Pseudomonas aeruginosa PA3685 – tRNA threonylcarbamoyladenosine biosynthesis protein TsaB

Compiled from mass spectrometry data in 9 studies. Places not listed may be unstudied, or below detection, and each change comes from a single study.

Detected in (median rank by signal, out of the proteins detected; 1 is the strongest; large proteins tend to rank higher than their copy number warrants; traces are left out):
  cultured cells: no. 1700 of 3300 (7 studies, 1100 to 2700)
  cultured cells (Pseudomonas aeruginosa with Pseudomonas phage phiKZ): no. 1700 of 3000 (2 studies, 1600 to 1700)
  cultured cells (Pseudomonas aeruginosa with Pseudomonas phage WCHPA-P1): no. 2000 of 3400 (1 study)